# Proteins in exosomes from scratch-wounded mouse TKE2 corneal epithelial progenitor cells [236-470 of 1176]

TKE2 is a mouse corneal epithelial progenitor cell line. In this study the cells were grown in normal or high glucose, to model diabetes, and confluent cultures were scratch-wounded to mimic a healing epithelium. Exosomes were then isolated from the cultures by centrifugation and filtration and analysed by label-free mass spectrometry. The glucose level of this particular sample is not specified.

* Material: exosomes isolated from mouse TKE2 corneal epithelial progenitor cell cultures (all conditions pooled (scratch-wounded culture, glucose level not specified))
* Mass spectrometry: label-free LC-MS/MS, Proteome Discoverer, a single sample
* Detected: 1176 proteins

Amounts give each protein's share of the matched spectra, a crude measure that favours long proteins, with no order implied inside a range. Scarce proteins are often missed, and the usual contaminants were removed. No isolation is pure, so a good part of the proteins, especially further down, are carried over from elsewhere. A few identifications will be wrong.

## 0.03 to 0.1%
gene	accession	protein
Abcb1b	P06795	ATP-dependent translocase ABCB1
Abce1	P61222	ATP-binding cassette sub-family E member 1
Aco1	P28271	Cytoplasmic aconitate hydratase
Actn4	P57780	Alpha-actinin-4
Actr1a	P61164	Alpha-centractin
Afdn	Q9QZQ1	Afadin
Aldh1a2	Q62148	Retinal dehydrogenase 2
Aldh2	P47738	Aldehyde dehydrogenase, mitochondrial
Anxa11	P97384	Annexin A11
Anxa3	O35639	Annexin A3
Anxa6	P14824	Annexin A6
Ap1b1	O35643	AP-1 complex subunit beta-1
Ap1g1	P22892	AP-1 complex subunit gamma-1
Arcn1	Q5XJY5	Coatomer subunit delta
Arhgdia	Q99PT1	Rho GDP-dissociation inhibitor 1
Arl8a	Q8VEH3	ADP-ribosylation factor-like protein 8A
Arrdc1	Q99KN1	Arrestin domain-containing protein 1
Arvcf	P98203	Splicing regulator ARVCF
Asns	Q61024	Asparagine synthetase [glutamine-hydrolyzing]
Atp1b3	P97370	Sodium/potassium-transporting ATPase subunit beta-3
Atp5f1a	Q03265	ATP synthase F(1) complex subunit alpha, mitochondrial
Atp6v1h	Q8BVE3	V-type proton ATPase subunit H
Axl	Q00993	Tyrosine-protein kinase receptor UFO
Baiap2	Q8BKX1	BAR/IMD domain-containing adapter protein 2
Banf1	O54962	Barrier-to-autointegration factor
Cadps	Q80TJ1	Calcium-dependent secretion activator 1
Camk2d	Q6PHZ2	Calcium/calmodulin-dependent protein kinase type II subunit delta
Canx	P35564	Calnexin
Capg	P24452	Macrophage-capping protein
Cct5	P80316	T-complex protein 1 subunit epsilon
Cct6a	P80317	T-complex protein 1 subunit zeta
Cct7	P80313	T-complex protein 1 subunit eta
Cct8	P42932	T-complex protein 1 subunit theta
Cdc42bpg	Q80UW5	Serine/threonine-protein kinase MRCK gamma
Cdcp1	Q5U462	CUB domain-containing protein 1
Chmp4b	Q9D8B3	Charged multivesicular body protein 4b
Chmp5	Q9D7S9	Charged multivesicular body protein 5
Ckb	Q04447	Creatine kinase B-type
Clic4	Q9QYB1	Chloride intracellular channel protein 4
Col6a2	Q02788	Collagen alpha-2(VI) chain
Copb2	O55029	Coatomer subunit beta'
Cops4	O88544	COP9 signalosome complex subunit 4
Coro1b	Q9WUM3	Coronin-1B
Crip2	Q9DCT8	Cysteine-rich protein 2
Cse1l	Q9ERK4	Exportin-2
Csrp1	P97315	Cysteine and glycine-rich protein 1
Ctsd	P18242	Cathepsin D
Cul3	Q9JLV5	Cullin-3
Cxadr	P97792	Coxsackievirus and adenovirus receptor homolog
Cyb5r3	Q9DCN2	NADH-cytochrome b5 reductase 3
Cyfip1	Q7TMB8	Cytoplasmic FMR1-interacting protein 1
Ddx1	Q91VR5	ATP-dependent RNA helicase DDX1
Dhx15	O35286	ATP-dependent RNA helicase DHX15
Dhx9	O70133	ATP-dependent RNA helicase A
Dlg1	Q811D0	Disks large homolog 1
Dnaja2	Q9QYJ0	DnaJ homolog subfamily A member 2
Dnajc5	P60904	DnaJ homolog subfamily C member 5
Dnm1l	Q8K1M6	Dynamin-1-like protein
Dsg3	O35902	Desmoglein-3
Ecpas	Q6PDI5	Proteasome adapter and scaffold protein ECM29
Eea1	Q8BL66	Early endosome antigen 1
Eef1d	P57776	Elongation factor 1-delta
Egfr	Q01279	Epidermal growth factor receptor
Ehd2	Q8BH64	EH domain-containing protein 2
Ehd4	Q9EQP2	EH domain-containing protein 4
Eif2s1	Q6ZWX6	Eukaryotic translation initiation factor 2 subunit 1
Eif3a	P23116	Eukaryotic translation initiation factor 3 subunit A
Eif3b	Q8JZQ9	Eukaryotic translation initiation factor 3 subunit B
Eif3c	Q8R1B4	Eukaryotic translation initiation factor 3 subunit C
Eif3d	O70194	Eukaryotic translation initiation factor 3 subunit D
Eif3e	P60229	Eukaryotic translation initiation factor 3 subunit E
Eif3l	Q8QZY1	Eukaryotic translation initiation factor 3 subunit L
Eif4a1	P60843	Eukaryotic initiation factor 4A-I
Enah	Q03173	Protein enabled homolog
Ephb3	P54754	Ephrin type-B receptor 3
Esd	Q9R0P3	S-formylglutathione hydrolase
F11r	O88792	Junctional adhesion molecule A
Farsb	Q9WUA2	Phenylalanine--tRNA ligase beta subunit
Fhl2	O70433	Four and a half LIM domains protein 2
Fkbp4	P30416	Peptidyl-prolyl cis-trans isomerase FKBP4
Fmnl2	A2APV2	Formin-like protein 2
Fscn1	Q61553	Fascin
Fth1	P09528	Ferritin heavy chain
G6pdx	Q00612	Glucose-6-phosphate 1-dehydrogenase X
Ganab	Q8BHN3	Neutral alpha-glucosidase AB
Gart	Q64737	Trifunctional purine biosynthetic protein adenosine-3
Gdi1	P50396	Rab GDP dissociation inhibitor alpha
Gfpt1	P47856	Glutamine--fructose-6-phosphate aminotransferase [isomerizing] 1
Gh1	P06880	Somatotropin
Gja1	P23242	Gap junction alpha-1 protein
Gmps	Q3THK7	GMP synthase [glutamine-hydrolyzing]
Gnai1	B2RSH2	Guanine nucleotide-binding protein G(i) subunit alpha-1
Gnao1	P18872	Guanine nucleotide-binding protein G(o) subunit alpha
Gnb3	Q61011	Guanine nucleotide-binding protein G(I)/G(S)/G(T) subunit beta-3
Gpi	P06745	Glucose-6-phosphate isomerase
Gsto1	O09131	Glutathione S-transferase omega-1
Gstp1	P19157	Glutathione S-transferase P 1
H1-5	P43276	Histone H1.5
Hnrnpk	P61979	Heterogeneous nuclear ribonucleoprotein K
Hnrnpu	Q8VEK3	Heterogeneous nuclear ribonucleoprotein U
Hsph1	Q61699	Heat shock protein 105 kDa
Iars1	Q8BU30	Isoleucine--tRNA ligase, cytoplasmic
Idh1	O88844	Isocitrate dehydrogenase [NADP] cytoplasmic
Idh2	P54071	Isocitrate dehydrogenase [NADP], mitochondrial
Ifitm3	Q9CQW9	Interferon-induced transmembrane protein 3
Igsf8	Q8R366	Immunoglobulin superfamily member 8
Ipo7	Q9EPL8	Importin-7
Itga2	Q62469	Integrin alpha-2
Itgav	P43406	Integrin alpha-V
Kif5c	P28738	Kinesin heavy chain isoform 5C
Klc1	O88447	Kinesin light chain 1
Lap3	Q9CPY7	Cytosol aminopeptidase
Llgl2	Q3TJ91	LLGL scribble cell polarity complex component 2
Lsr	Q99KG5	Lipolysis-stimulated lipoprotein receptor
Lta4h	P24527	Leukotriene A-4 hydrolase
Ly6a	P05533	Lymphocyte antigen 6A-2/6E-1
Map1b	P14873	Microtubule-associated protein 1B
Map2k1	P31938	Dual specificity mitogen-activated protein kinase kinase 1
Mars1	Q68FL6	Methionine--tRNA ligase, cytoplasmic
Mdh1	P14152	Malate dehydrogenase, cytoplasmic
Myh10	Q61879	Myosin-10
Myl12b	Q3THE2	Myosin regulatory light chain 12B
Myl6	Q60605	Myosin light polypeptide 6
Myo1b	P46735	Unconventional myosin-Ib
Nars1	Q8BP47	Asparagine--tRNA ligase, cytoplasmic
Ncam1	P13595	Neural cell adhesion molecule 1
Nckap1	P28660	Nck-associated protein 1
Ncstn	P57716	Nicastrin
Nectin1	Q9JKF6	Nectin-1
Nedd4	P46935	E3 ubiquitin-protein ligase NEDD4
Nherf1	P70441	Na(+)/H(+) exchange regulatory cofactor NHE-RF1
Nhsl3	A2A7S8	NHS-like protein 3
Nras	P08556	GTPase NRas
Nsf	P46460	Vesicle-fusing ATPase
P10404	P10404	MLV-related proviral Env polyprotein
Pa2g4	P50580	Proliferation-associated protein 2G4
Pabpc1	P29341	Polyadenylate-binding protein 1
Pacsin3	Q99JB8	Protein kinase C and casein kinase II substrate protein 3
Palm	Q9Z0P4	Paralemmin-1
Pcbp2	Q61990	Poly(rC)-binding protein 2
Pdcd6	P12815	Programmed cell death protein 6
Pdia3	P27773	Protein disulfide-isomerase A3
Pdlim5	Q8CI51	PDZ and LIM domain protein 5
Pfn1	P62962	Profilin-1
Pgd	Q9DCD0	6-phosphogluconate dehydrogenase, decarboxylating
Pi4ka	E9Q3L2	Phosphatidylinositol 4-kinase alpha
Pkp3	Q9QY23	Plakophilin-3
Plcb3	P51432	1-phosphatidylinositol 4,5-bisphosphate phosphodiesterase beta-3
Plcd1	Q8R3B1	1-phosphatidylinositol 4,5-bisphosphate phosphodiesterase delta-1
Plch2	A2AP18	1-phosphatidylinositol 4,5-bisphosphate phosphodiesterase eta-2
Pls3	Q99K51	Plastin-3
Plscr3	Q9JIZ9	Phospholipid scramblase 3
Plxna1	P70206	Plexin-A1
Pnp	P23492	Purine nucleoside phosphorylase
Ppfibp1	Q8C8U0	Liprin-beta-1
Ppp2ca	P63330	Serine/threonine-protein phosphatase 2A catalytic subunit alpha isoform
Prdx1	P35700	Peroxiredoxin-1
Prdx5	P99029	Peroxiredoxin-5, mitochondrial
Prps1	Q9D7G0	Ribose-phosphate pyrophosphokinase 1
Psat1	Q99K85	Phosphoserine aminotransferase
Psmc1	P62192	26S proteasome regulatory subunit 4
Psmd11	Q8BG32	26S proteasome non-ATPase regulatory subunit 11
Ptges3	Q9R0Q7	Prostaglandin E synthase 3
Pura	P42669	Transcriptional activator protein Pur-alpha
Rab35	Q6PHN9	Ras-related protein Rab-35
Rab3d	P35276	Ras-related protein Rab-3D
Rab5c	P35278	Ras-related protein Rab-5C
Rab6a	P35279	Ras-related protein Rab-6A
Rab7a	P51150	Ras-related protein Rab-7a
Rap1a	P62835	Ras-related protein Rap-1A
Rap2c	Q8BU31	Ras-related protein Rap-2c
Rasa3	Q60790	Ras GTPase-activating protein 3
Rdx	P26043	Radixin
Rgs12	Q8CGE9	Regulator of G-protein signaling 12
Rhog	P84096	Rho-related GTP-binding protein RhoG
Rnpep	Q8VCT3	Aminopeptidase B
Ror1	Q9Z139	Inactive tyrosine-protein kinase transmembrane receptor ROR1
Rpl12	P35979	Large ribosomal subunit protein uL11
Rpl18	P35980	Large ribosomal subunit protein eL18
Rpl3	P27659	Large ribosomal subunit protein uL3
Rpl6	P47911	Large ribosomal subunit protein eL6
Rpl7	P14148	Large ribosomal subunit protein uL30
Rpl7a	P12970	Large ribosomal subunit protein eL8
Rplp0	P14869	Large ribosomal subunit protein uL10
Rps15a	P62245	Small ribosomal subunit protein uS8
Rps16	P14131	Small ribosomal subunit protein uS9
Rps18	P62270	Small ribosomal subunit protein uS13
Rps2	P25444	Small ribosomal subunit protein uS5
Rps3a	P97351	Small ribosomal subunit protein eS1
Rps9	Q6ZWN5	Small ribosomal subunit protein uS4
Ruvbl1	P60122	RuvB-like 1
Sars1	P26638	Serine--tRNA ligase, cytoplasmic
Scrib	Q80U72	Protein scribble homolog
Sdc1	P18828	Syndecan-1
Sec23a	Q01405	Protein transport protein Sec23A
Sec31a	Q3UPL0	Protein transport protein Sec31A
Septin11	Q8C1B7	Septin-11
Serpinb5	P70124	Serpin B5
Serpinb6	Q60854	Serpin B6
Sf3b3	Q921M3	Splicing factor 3B subunit 3
Skp1	Q9WTX5	S-phase kinase-associated protein 1
Slc16a1	P53986	Monocarboxylate transporter 1
Slc25a5	P51881	ADP/ATP translocase 2
Slc38a2	Q8CFE6	Sodium-coupled neutral amino acid symporter 2
Slc6a8	Q8VBW1	Sodium- and chloride-dependent creatine transporter 1
Slc7a5	Q9Z127	Large neutral amino acids transporter small subunit 1
Slk	O54988	STE20-like serine/threonine-protein kinase
Snap23	O09044	Synaptosomal-associated protein 23
Snd1	Q78PY7	Staphylococcal nuclease domain-containing protein 1
Src	P05480	Proto-oncogene tyrosine-protein kinase Src
Sri	Q6P069	Sorcin
Stip1	Q60864	Stress-induced-phosphoprotein 1
Stom	P54116	Stomatin
Stx4	P70452	Syntaxin-4
Stxbp2	Q64324	Syntaxin-binding protein 2
Stxbp3	Q60770	Syntaxin-binding protein 3
Tars1	Q9D0R2	Threonine--tRNA ligase 1, cytoplasmic
Tfrc	Q62351	Transferrin receptor protein 1
Tinagl1	Q99JR5	Tubulointerstitial nephritis antigen-like
Tjp2	Q9Z0U1	Tight junction protein 2
Tkt	P40142	Transketolase
Tnks1bp1	P58871	182 kDa tankyrase-1-binding protein
Tnpo1	Q8BFY9	Transportin-1
Tsg101	Q61187	Tumor susceptibility gene 101 protein
Tspan14	Q8QZY6	Tetraspanin-14
Tubb2a	Q7TMM9	Tubulin beta-2A chain
Tubb6	Q922F4	Tubulin beta-6 chain
Upf1	Q9EPU0	Regulator of nonsense transcripts 1
Usp9x	P70398	Ubiquitin carboxyl-terminal hydrolase 9X
Vamp3	P63024	Vesicle-associated membrane protein 3
Vat1l	Q80TB8	Synaptic vesicle membrane protein VAT-1 homolog-like
Vps28	Q9D1C8	Vacuolar protein sorting-associated protein 28 homolog
Vps37b	Q8R0J7	Vacuolar protein sorting-associated protein 37B
Wnt4	P22724	Protein Wnt-4
Xpo7	Q9EPK7	Exportin-7